11alpha-Hydroxyprogesterone

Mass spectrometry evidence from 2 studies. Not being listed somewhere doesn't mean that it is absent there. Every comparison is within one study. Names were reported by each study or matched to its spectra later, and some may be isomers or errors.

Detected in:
* blood serum (Mus musculus) — 1 study
* extensor digitorum longus muscle (Mus musculus) — 1 study
* soleus muscle (Mus musculus) — 1 study